CENPP, Centromere protein P, Homo sapiens

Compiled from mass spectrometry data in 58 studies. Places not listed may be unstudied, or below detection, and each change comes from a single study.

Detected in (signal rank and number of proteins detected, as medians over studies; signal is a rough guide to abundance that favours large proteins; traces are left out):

* synovial fibroblasts — #740 of 6000 (1 study)
* A549-ACE2 cells — #840 of 5100 (1 study)
* A549-ACE2 cells (Homo sapiens with Severe acute respiratory syndrome coronavirus 2) — #1000 of 5200 (1 study)
* bone marrow mesenchymal stromal cells — #1600 of 5800 (1 study)
* LP-1 cells — #3700 of 8100 (1 study)
* MDA-MB-468 cells — #4400 of 11000 (1 study)
* OPM-2 cells — #4000 of 8100 (1 study)
* SK-MEL-28 cells — #4700 of 11000 (1 study)
* CD4+ CAR-T cells — #3400 of 5100 (1 study)
* Flp-In T-REx 293 cells — #4400 of 8300 (1 study)
* hESC-derived organoids — #4200 of 7200 (1 study)
* Jurkat cells — #4100 of 6100 (2 studies, 2900 to 5300)
* CD4+ T cells — #4600 of 7700 (1 study)
* induced pluripotent stem cells — #4700 of 7900 (2 studies, 4200 to 5300)
* U2OS cells — #4800 of 7800 (2 studies, 4600 to 5000)
* K562 cells — #4900 of 8100 (5 studies, 4300 to 5500)
* HEK293T cells — #5100 of 8000 (2 studies, 4400 to 5800)
* Flp-In 293 cells — #5000 of 7700 (1 study)
* T-ALL cells — #4900 of 7500 (1 study)
* fibroblasts — #5200 of 7600 (1 study)
* A549 cells (Homo sapiens with Influenza A virus) — #5500 of 8600 (1 study)
* HAP1 cells — #5200 of 7600 (1 study)
* NALM-6 cells — #5400 of 8100 (1 study)
* MCF7 cells — #5600 of 8600 (1 study)
* SH-SY5Y cells — #5800 of 9400 (1 study)
* 1321N1 cells — #6500 of 11000 (1 study)
* iPSC-derived cardiomyocytes — #7300 of 11000 (1 study)

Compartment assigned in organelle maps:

* nucleus — NCI-H1975 cells, NCI-H2009 cells, NCI-H727 cells, Flp-In 293 cells, HEK293 cells
* nucleus, including nucleolus — HCC827 cells, MCF7 cells, NCI-H322 cells, U251 cells

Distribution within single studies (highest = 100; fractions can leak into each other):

* HPB-ALL cells 100, KARPAS-45 cells 73, MOLT-17 cells 70, 380 cells 69, down to MN-60 cells 32
* fractions of neural stem cells: nucleus 100, whole 34, cytosol 24

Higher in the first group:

* EBV infection (4 days) vs uninfected, in primary B cells isolated from human peripheral blood and cultured: 3.3-fold (n=3)
* EBV infection (7 days) vs uninfected, in primary B cells isolated from human peripheral blood and cultured: 3.4-fold (n=3)
* EBV infection (14 days) vs uninfected, in primary B cells isolated from human peripheral blood and cultured: 3.4-fold (n=3)
* EBV infection (28 days) vs uninfected, in primary B cells isolated from human peripheral blood and cultured: 4-fold (n=3)
* squamous cell carcinoma vs adenocarcinoma, in early-stage non-small cell lung cancer tumours: 1.5-fold (n=32)
* large cell neuroendocrine carcinoma vs adenocarcinoma, in early-stage non-small cell lung cancer tumours: 2-fold (n=10)
* long-term estrogen-deprived (LTED) vs parental, both serum-starved and unstimulated, in human MCF7 breast cancer cells: 1.8-fold (n=3)
* STAU1 knockdown vs control, in human RD embryonal rhabdomyosarcoma cells: 2-fold (n=3)
* KSFM vs MEM culture medium in RWPE-1 cells, in human RWPE-1 benign prostate epithelial cells: 1.6-fold (n=3)
* 10 µM ALGERNON (72 h) vs untreated, in human U251 glioblastoma cells: 1.8-fold (n=3)

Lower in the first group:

* 6 Gy irradiation (48 h) vs untreated, in PBRM1 knockout cells, in human 1BR3-hTERT immortalized fibroblasts: 3-fold (n=2)
* 22Rv1 prostate cancer cells vs benign RWPE-1 cells, both in MEM, in human 22Rv1 prostate cancer cells vs human RWPE-1 benign prostate epithelial cells: 2.3-fold (n=3)
* riboflavin-deficient vs 1 µM riboflavin medium, 144 h, in human A375 melanoma cells: 1.5-fold (n=5)
* CB039 (24 h) vs DMSO, in human HCT-116 colon cancer cells: 2-fold (n=4)
* serum starvation (0.01% FBS, 1 day) vs complete medium, in proliferative early-passage human IMR90 lung fibroblasts: quantified only in untreated (n=3)
* replicative senescent vs proliferative cells, in human IMR90 lung fibroblasts: 1.9-fold (n=4)
* replicative senescence vs proliferative, both treated with 8 uM Bortezomib for 4 h, in human IMR90 lung fibroblasts: 1.7-fold (n=4)
* Ngn2-induced neurons (18 days) vs hiPSCs, in human hiPSC-derived Ngn2-induced neurons vs human hiPSCs: 7.5-fold (n=2)
* day 7 of neuronal induction vs undifferentiated iPSCs, in human iPSC-derived cells carrying doxycycline-inducible NGN2, cultured feeder-free: quantified only in iPSC (n=3)
* day 60 vs day 5 of maturation, cTnC D65A mutant, in human iPSC-derived cardiomyocytes: quantified only in D65A day 5 (n=3)
* day 10 of neuronal differentiation vs undifferentiated iPSCs, in human KOLF2.1J iPSCs differentiated into neurons in culture: 2.7-fold (n=5)
* day 14 of neuronal differentiation vs undifferentiated iPSCs, in human KOLF2.1J iPSCs differentiated into neurons in culture: 1.7-fold (n=5)
* day 21 of neuronal differentiation vs undifferentiated iPSCs, in human KOLF2.1J iPSCs differentiated into neurons in culture: 3.9-fold (n=5)
* chronic BRAF-inhibitor resistant vs parental, both DMSO-treated, in human K029A melanoma cells: 1.5-fold (n=3)
* day 15 of differentiation vs day 0, wild type, in human LUHMES cells differentiated towards neurons in culture: 8.4-fold (n=3)
* IFN-γ (48 h) vs no IFN-γ, both with PTP4A1 siRNA, in human NCI-H1944 lung adenocarcinoma cells: 1.5-fold (n=3)
* doxycycline-induced CDS2 knockout vs DMSO vehicle, in human OMM2.5 uveal melanoma cells expressing Cas9 with a doxycycline-inducible CDS2 sgRNA: 1.9-fold (n=3)
* β-boswellic acid (50 µM, 48 h) vs untreated, in human PC-3 prostate cancer cells: 2.7-fold (n=3)
* differentiation for 10 days vs undifferentiated, wild type, in human SH-SY5Y neuroblastoma cells: quantified only in WT undifferentiated (n=3)

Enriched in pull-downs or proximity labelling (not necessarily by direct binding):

* PLK1-3HA pull-down vs control pull-down, in anti-HA pull-downs from human cultured cells arrested in mitosis with nocodazole and treated with BI-2536: 24-fold (n=6)
* Flag-YTHDC1 pull-down vs empty vector pull-down, in anti-FLAG pull-downs from human HEK293T cells: quantified only in YTHDC1 WT (n=3)
* PRICKLE2 miniTurboID vs miniTurboID alone, in streptavidin pull-downs of biotinylated proteins from human HEK293 T-REx cells expressing miniTurboID-V5: 3.1-fold (n=5)

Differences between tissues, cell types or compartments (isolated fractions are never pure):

* HepG2 cells vs PH5CH hepatocytes, in Homo sapiens: 10-fold higher (n=3)
* neurites vs somata, wild-type ZNF804A, in Homo sapiens iPSC-derived cortical neurons: 2.8-fold lower (n=5)
* nucleus vs whole cell input, in human neural stem cells: 2.9-fold higher (n=4)
* nucleus vs cytosol, in human neural stem cells: 4.1-fold higher (n=4)
* fibroblast-like synoviocytes vs mesenchymal stromal cells, in Homo sapiens: 3.3-fold higher (n=5)

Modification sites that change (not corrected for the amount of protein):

* S38 phosphorylation (Q6IPU0): 30 min anti-IgM stimulation vs unstimulated, both with DMSO solvent, in human BL-2 Burkitt lymphoma cells: 2.1-fold higher (n=2)